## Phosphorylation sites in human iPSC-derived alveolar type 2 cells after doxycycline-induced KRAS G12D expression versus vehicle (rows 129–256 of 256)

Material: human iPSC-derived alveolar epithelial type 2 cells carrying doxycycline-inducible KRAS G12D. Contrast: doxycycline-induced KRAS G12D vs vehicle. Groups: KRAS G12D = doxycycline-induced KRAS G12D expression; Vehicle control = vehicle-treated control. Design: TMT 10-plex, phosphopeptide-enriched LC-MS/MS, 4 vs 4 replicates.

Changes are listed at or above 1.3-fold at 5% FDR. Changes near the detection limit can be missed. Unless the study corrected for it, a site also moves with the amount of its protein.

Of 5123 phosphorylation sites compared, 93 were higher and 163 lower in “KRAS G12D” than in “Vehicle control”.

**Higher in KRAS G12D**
  AFDN T1202, Afadin [P55196]; 1.3x, 4/4 agree, q=0.01
  DNAJB2 S311 and/or S313, DnaJ homolog subfamily B member 2 [P25686]; 1.3x, 4/4 agree, q=0.02
  SLC12A6 S1029 and/or S1032, Solute carrier family 12 member 6 [Q9UHW9]; 1.3x, 4/4 agree, q=0.006
  PCM1 S378, Pericentriolar material 1 protein [Q15154]; 1.3x, 4/4 agree, q=0.03
  POLR1F S328, DNA-directed RNA polymerase I subunit RPA43 [Q3B726]; 1.3x, 4/4 agree, q=0.02
  POM121C/POM121 S355, Nuclear envelope pore membrane protein POM 121C [A8CG34]; 1.3x, 4/4 agree, q=0.007
  PSD3 S1020, PH and SEC7 domain-containing protein 3 [Q9NYI0]; 1.3x, 4/4 agree, q=0.005
  PKP3 T178 and/or S183, Plakophilin-3 [Q9Y446]; 1.3x, 4/4 agree, q=0.01
  ACIN1 S243, Apoptotic chromatin condensation inducer in the nucleus [Q9UKV3]; 1.3x, 4/4 agree, q=0.002
  SMIM1 S22 and/or S27, Small integral membrane protein 1 [B2RUZ4]; 1.3x, 4/4 agree, q=0.005
  MTUS1 S740, Microtubule-associated tumor suppressor 1 [Q9ULD2]; 1.3x, 4/4 agree, q=0.04
  ATAD1 S317 and/or S322, Outer mitochondrial transmembrane helix translocase [Q8NBU5]; 1.3x, 4/4 agree, q=0.005
  MTSS2 S612 and/or S634, Protein MTSS 2 [Q765P7]; 1.3x, 4/4 agree, q=0.006
  FNBP1 S299, Formin-binding protein 1 [Q96RU3]; 1.3x, 4/4 agree, q=0.004
  INTS10 S231, Integrator complex subunit 10 [Q9NVR2]; 1.3x, 4/4 agree, q=0.01
  BRAF S429 and/or S432, Serine/threonine-protein kinase B-raf [P15056]; 1.3x, 4/4 agree, q=0.04
  PPIG S544 and/or S546, Peptidyl-prolyl cis-trans isomerase G [Q13427]; 1.3x, 4/4 agree, q=0.02
  DNAJC21 S370, DnaJ homolog subfamily C member 21 [Q5F1R6]; 1.3x, 4/4 agree, q=0.03
  RRBP1 S1277, Ribosome-binding protein 1 [Q9P2E9]; 1.3x, 4/4 agree, q=0.02
  SLC4A7 S403, Sodium bicarbonate cotransporter 3 [Q9Y6M7]; 1.3x, 4/4 agree, q=0.02
  EIF5B S107, Eukaryotic translation initiation factor 5B [O60841]; 1.3x, 4/4 agree, q=0.04
  CLINT1 S312, Clathrin interactor 1 [Q14677]; 1.3x, 4/4 agree, q=0.009
  GPR39 S427 and/or S430, G-protein coupled receptor 39 [O43194]; 1.3x, 4/4 agree, q=0.01
  ITSN2 S884, Intersectin-2 [Q9NZM3]; 1.3x, 4/4 agree, q=0.01
  DDHD1 Y3, Phospholipase DDHD1 [Q8NEL9]; 1.3x, 4/4 agree, q=0.03
  SRRM2 S1081, Serine/arginine repetitive matrix protein 2 [Q9UQ35]; 1.3x, 4/4 agree, q=0.02
  WDR75 S779 and/or S782, WD repeat-containing protein 75 [Q8IWA0]; 1.3x, 4/4 agree, q=0.02
  BCLAF1 S161, Bcl-2-associated transcription factor 1 [Q9NYF8]; 1.3x, 4/4 agree, q=0.02
  SLC39A7 S276, Zinc transporter SLC39A7 [Q92504]; 1.3x, 4/4 agree, q=0.009

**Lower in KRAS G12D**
  RALGAPA2 S373, Ral GTPase-activating protein subunit alpha-2 [Q2PPJ7]; 1.4x, 4/4 agree, q=0.04
  HNRNPA1 S368, Heterogeneous nuclear ribonucleoprotein A1 [P09651]; 1.4x, 4/4 agree, q=0.02
  SHANK2 S473 and/or S477, SH3 and multiple ankyrin repeat domains protein 2 [Q9UPX8]; 1.4x, 4/4 agree, q=0.02
  EML4 S16, Echinoderm microtubule-associated protein-like 4 [Q9HC35]; 1.4x, 4/4 agree, q=0.01
  DDX3X S90, ATP-dependent RNA helicase DDX3X [O00571]; 1.4x, 4/4 agree, q=0.01
  U2AF2 S2, Splicing factor U2AF 65 kDa subunit [P26368]; 1.4x, 4/4 agree, q=0.01
  AIDA S144, Axin interactor, dorsalization-associated protein [Q96BJ3]; 1.4x, 4/4 agree, q=0.03
  MRE11 S702, Double-strand break repair protein MRE11 [P49959]; 1.4x, 4/4 agree, q=0.006
  RNF4 S94, E3 ubiquitin-protein ligase RNF4 [P78317]; 1.4x, 4/4 agree, q=0.03
  NPM1 S254, Nucleophosmin [P06748]; 1.4x, 4/4 agree, q=0.04
  MTMR12 S564, Myotubularin-related protein 12 [Q9C0I1]; 1.4x, 4/4 agree, q=0.01
  DPYSL3 S518, Dihydropyrimidinase-related protein 3 [Q14195]; 1.4x, 4/4 agree, q=0.006
  UBA1 S4, Ubiquitin-like modifier-activating enzyme 1 [P22314]; 1.4x, 4/4 agree, q=0.02
  TBC1D5 S541, TBC1 domain family member 5 [Q92609]; 1.4x, 4/4 agree, q=0.03
  CCDC6 S352, Coiled-coil domain-containing protein 6 [Q16204]; 1.4x, 4/4 agree, q=0.006
  SRSF7 S192 and/or S194, Serine/arginine-rich splicing factor 7 [Q16629]; 1.4x, 4/4 agree, q=0.04
  AGGF1 S11, Angiogenic factor with G patch and FHA domains 1 [Q8N302]; 1.4x, 4/4 agree, q=0.03
  ZMYM4 S1539, Zinc finger MYM-type protein 4 [Q5VZL5]; 1.4x, 4/4 agree, q=0.03
  TK1 S231, Thymidine kinase, cytosolic [P04183]; 1.4x, 4/4 agree, q=0.02
  MTFR1L S110, Mitochondrial fission regulator 1-like [Q9H019]; 1.4x, 4/4 agree, q=0.05
  PRAG1 S510, Inactive tyrosine-protein kinase PRAG1 [Q86YV5]; 1.4x, 4/4 agree, q=0.01
  ALYREF S239, THO complex subunit 4 [Q86V81]; 1.4x, 4/4 agree, q=0.02
  MAP1S S657, Microtubule-associated protein 1S [Q66K74]; 1.4x, 4/4 agree, q=0.03
  AGGF1 S7, Angiogenic factor with G patch and FHA domains 1 [Q8N302]; 1.4x, 4/4 agree, q=0.03
  FAM110A S189 and/or S192, Protein FAM110A [Q9BQ89]; 1.4x, 4/4 agree, q=0.01
  MTCL1 S1706 and/or S1711, Microtubule cross-linking factor 1 [Q9Y4B5]; 1.4x, 4/4 agree, q=0.008
  MARK2 S400, Serine/threonine-protein kinase MARK2 [Q7KZI7]; 1.4x, 4/4 agree, q=0.006
  PRKAA1 T482, 5'-AMP-activated protein kinase catalytic subunit alpha-1 [Q13131]; 1.4x, 4/4 agree, q=0.04
  BCAM S621, Basal cell adhesion molecule [P50895]; 1.4x, 4/4 agree, q=0.04
  PCYT1B S323, Choline-phosphate cytidylyltransferase B [Q9Y5K3]; 1.4x, 4/4 agree, q=0.004
  UNC45A T2, Protein unc-45 homolog A [Q9H3U1]; 1.4x, 4/4 agree, q=0.02
  ZDHHC5 S409, Palmitoyltransferase ZDHHC5 [Q9C0B5]; 1.4x, 4/4 agree, q=0.02
  SP4 S770, Transcription factor Sp4 [Q02446]; 1.4x, 4/4 agree, q=0.05
  WASHC2A/WASHC2C S1179 and/or S1180, WASH complex subunit 2A [Q641Q2]; 1.4x, 4/4 agree, q=0.005
  GMIP S437 and/or S441, GEM-interacting protein [Q9P107]; 1.4x, 4/4 agree, q=0.03
  TAF2 S1194 and/or S1196 and/or S1198, Transcription initiation factor TFIID subunit 2 [Q6P1X5]; 1.4x, 4/4 agree, q=0.03
  NPM1 S260, Nucleophosmin [P06748]; 1.4x, 4/4 agree, q=0.03
  C2CD4C S273, C2 calcium-dependent domain-containing protein 4C [Q8TF44]; 1.4x, 4/4 agree, q=0.02
  SUB1 S52, Activated RNA polymerase II transcriptional coactivator p15 [P53999]; 1.4x, 4/4 agree, q=0.003
  SRRM2 S1441, Serine/arginine repetitive matrix protein 2 [Q9UQ35]; 1.4x, 4/4 agree, q=0.04
  NDRG1 S336, Protein NDRG1 [Q92597]; 1.4x, 4/4 agree, q=0.009
  RAD9A S387, Cell cycle checkpoint control protein RAD9A [Q99638]; 1.4x, 4/4 agree, q=0.04
  OSBPL10 S26, Oxysterol-binding protein-related protein 10 [Q9BXB5]; 1.4x, 4/4 agree, q=0.03
  TBC1D4 S759, TBC1 domain family member 4 [O60343]; 1.4x, 4/4 agree, q=0.004
  KDM3A S463, Lysine-specific demethylase 3A [Q9Y4C1]; 1.4x, 4/4 agree, q=0.007
  PNN S695, Pinin [Q9H307]; 1.4x, 4/4 agree, q=0.008
  DBF4 S413 and/or S420, Protein DBF4 homolog A [Q9UBU7]; 1.4x, 4/4 agree, q=0.02
  GSK3B S9 and/or S25, Glycogen synthase kinase-3 beta [P49841]; 1.4x, 4/4 agree, q=0.04
  KRT18 T65, Keratin, type I cytoskeletal 18 [P05783]; 1.4x, 4/4 agree, q=0.02
  PCYT1B S315 and/or S319, Choline-phosphate cytidylyltransferase B [Q9Y5K3]; 1.4x, 4/4 agree, q=0.007
  ZKSCAN2 T594 and/or S600, Zinc finger protein with KRAB and SCAN domains 2 [Q63HK3]; 1.3x, 4/4 agree, q=0.02
  TMF1 S72 and/or S77, TATA element modulatory factor [P82094]; 1.3x, 4/4 agree, q=0.05
  BNIP3 S66, BCL2/adenovirus E1B 19 kDa protein-interacting protein 3 [Q12983]; 1.3x, 4/4 agree, q=0.009
  PLEKHH1 S518 and/or S522, Pleckstrin homology domain-containing family H member 1 [Q9ULM0]; 1.3x, 4/4 agree, q=0.03
  CBARP S322 and/or S328, Voltage-dependent calcium channel beta subunit-associated regulatory protein [Q8N350]; 1.3x, 4/4 agree, q=0.01
  DPYSL3 Y499, Dihydropyrimidinase-related protein 3 [Q14195]; 1.3x, 4/4 agree, q=0.01
  NAP1L4 S12, Nucleosome assembly protein 1-like 4 [Q99733]; 1.3x, 4/4 agree, q=0.003
  DHX29 S200, ATP-dependent RNA helicase DHX29 [Q7Z478]; 1.3x, 4/4 agree, q=0.02
  FSD1 T311 and/or S317, Fibronectin type III and SPRY domain-containing protein 1 [Q9BTV5]; 1.3x, 4/4 agree, q=0.01
  H1-2 T31, Histone H1.2 [P16403]; 1.3x, 4/4 agree, q=0.02
  WWTR1 T67 and/or S69, WW domain-containing transcription regulator protein 1 [Q9GZV5]; 1.3x, 4/4 agree, q=0.01
  BCL9 S107, B-cell CLL/lymphoma 9 protein [O00512]; 1.3x, 4/4 agree, q=0.03
  DHX16 S106, Pre-mRNA-splicing factor ATP-dependent RNA helicase DHX16 [O60231]; 1.3x, 4/4 agree, q=0.01
  SSX2IP S536 and/or S542, Afadin- and alpha-actinin-binding protein [Q9Y2D8]; 1.3x, 4/4 agree, q=0.02
  DENND4C S1285, DENN domain-containing protein 4C [Q5VZ89]; 1.3x, 4/4 agree, q=0.03
  BCL2L12 S29 and/or T33 and/or S37, Bcl-2-like protein 12 [Q9HB09]; 1.3x, 4/4 agree, q=0.04
  PHACTR4 S131, Phosphatase and actin regulator 4 [Q8IZ21]; 1.3x, 4/4 agree, q=0.009
  SHROOM3 S663, Protein Shroom3 [Q8TF72]; 1.3x, 4/4 agree, q=0.03
  DTL S485, Denticleless protein homolog [Q9NZJ0]; 1.3x, 4/4 agree, q=0.03
  KAT7 S53, Histone acetyltransferase KAT7 [O95251]; 1.3x, 4/4 agree, q=0.008
  THRAP3 S534, Thyroid hormone receptor-associated protein 3 [Q9Y2W1]; 1.3x, 4/4 agree, q=0.006
  CCDC86 S102 and/or S113, Coiled-coil domain-containing protein 86 [Q9H6F5]; 1.3x, 4/4 agree, q=0.04
  POLA1 S186, DNA polymerase alpha catalytic subunit [P09884]; 1.3x, 4/4 agree, q=0.04
  INCENP T239, Inner centromere protein [Q9NQS7]; 1.3x, 4/4 agree, q=0.02
  NUAK2 S430, NUAK family SNF1-like kinase 2 [Q9H093]; 1.3x, 4/4 agree, q=0.02
  AR S96, Androgen receptor [P10275]; 1.3x, 4/4 agree, q=0.04
  ATAD2 S1243, ATPase family AAA domain-containing protein 2 [Q6PL18]; 1.3x, 4/4 agree, q=0.03
  SEPTIN9 S89, Septin-9 [Q9UHD8]; 1.3x, 4/4 agree, q=0.01
  CCDC6 T376, Coiled-coil domain-containing protein 6 [Q16204]; 1.3x, 4/4 agree, q=0.04
  MAP3K20 S637, Mitogen-activated protein kinase kinase kinase 20 [Q9NYL2]; 1.3x, 4/4 agree, q=0.02
  LMNB2 T34 and/or S37, Lamin-B2 [Q03252]; 1.3x, 4/4 agree, q=0.03
  FILIP1L S1010, Filamin A-interacting protein 1-like [Q4L180]; 1.3x, 4/4 agree, q=0.02
  TRIM28 S440, Transcription intermediary factor 1-beta [Q13263]; 1.3x, 4/4 agree, q=0.02
  LMNB1 T20 and/or S23, Lamin-B1 [P20700]; 1.3x, 4/4 agree, q=0.03
  SOX2 S250 and/or S251, Transcription factor SOX-2 [P48431]; 1.3x, 4/4 agree, q=0.01
  DYNC1LI2 S443 and/or S446, Cytoplasmic dynein 1 light intermediate chain 2 [O43237]; 1.3x, 4/4 agree, q=0.03
  MAST4 S1391, Microtubule-associated serine/threonine-protein kinase 4 [O15021]; 1.3x, 4/4 agree, q=0.04
  PRKD2 S206, Serine/threonine-protein kinase D2 [Q9BZL6]; 1.3x, 4/4 agree, q=0.01
  RBM39 S334 and/or S337, RNA-binding protein 39 [Q14498]; 1.3x, 4/4 agree, q=0.01
  MAP2 T1656, Microtubule-associated protein 2 [P11137]; 1.3x, 4/4 agree, q=0.02
  MRTFA T158, Myocardin-related transcription factor A [Q969V6]; 1.3x, 4/4 agree, q=0.04
  NCAPD2 T1339, Condensin complex subunit 1 [Q15021]; 1.3x, 4/4 agree, q=0.04
  SOS1 S1075, Son of sevenless homolog 1 [Q07889]; 1.3x, 4/4 agree, q=0.02
  NUAK2 S416, NUAK family SNF1-like kinase 2 [Q9H093]; 1.3x, 4/4 agree, q=0.01
  HNRNPM S618, Heterogeneous nuclear ribonucleoprotein M [P52272]; 1.3x, 4/4 agree, q=0.02
  CADPS2 S65, Calcium-dependent secretion activator 2 [Q86UW7]; 1.3x, 4/4 agree, q=0.02
  MIS18BP1 T821 and/or S824, Mis18-binding protein 1 [Q6P0N0]; 1.3x, 4/4 agree, q=0.008
  CDK13 S1054, Cyclin-dependent kinase 13 [Q14004]; 1.3x, 4/4 agree, q=0.02
  ZDHHC5 S415 and/or S425, Palmitoyltransferase ZDHHC5 [Q9C0B5]; 1.3x, 4/4 agree, q=0.03